**PF3D7_1466400, AP2 domain transcription factor AP2-EXP, Plasmodium falciparum**

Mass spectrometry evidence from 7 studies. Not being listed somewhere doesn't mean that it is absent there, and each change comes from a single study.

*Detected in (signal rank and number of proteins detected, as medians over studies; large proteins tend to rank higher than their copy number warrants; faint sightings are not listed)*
• cultured cells (Plasmodium falciparum with Homo sapiens) [rank 570 of 2500 (1 study)]
• cultured cells [rank 720 of 3800 (2 studies, 350 to 1100)]
• asexual blood stage (Plasmodium falciparum with Homo sapiens) [rank 1600 of 5900 (1 study)]
• gametocytes [rank 1700 of 4300 (1 study)]

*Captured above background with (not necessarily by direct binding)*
• PHD2-GFP pull-down vs control beads, in GFP-trap pull-downs from nuclear extract of mixed-stage asexual Plasmodium falciparum 3D7 parasites: 5.5x (n=4)
• BDP1-GFP pull-down vs control beads, in GFP-trap pull-downs from nuclear extract of mixed-stage asexual Plasmodium falciparum 3D7 parasites: 4.1x (n=4)
• PF3D7_0306100-GFP pull-down vs control beads, in GFP-trap pull-downs from nuclear extract of mixed-stage asexual Plasmodium falciparum 3D7 parasites: 5.9x (n=4)
• PF3D7_1225200-GFP pull-down vs control beads, in GFP-trap pull-downs from nuclear extract of mixed-stage asexual Plasmodium falciparum 3D7 parasites: 2.6x (n=4)
• PF3D7_1451200-GFP pull-down vs control beads, in GFP-trap pull-downs from nuclear extract of mixed-stage asexual Plasmodium falciparum 3D7 parasites: 3.4x (n=4)
• PfAP2-P-3HA pull-down vs control pull-down, in anti-HA immunoprecipitates from Plasmodium falciparum DiCre clone II3 parasites in human erythrocytes at 16 h post-invasion: 2.5x (n=3)
• GEXP15-HA-GFP IP vs parental strain IP, in anti-GFP immunoprecipitates from soluble extracts of Plasmodium falciparum 3D7 late trophozoites and schizonts: 2.3x (n=3)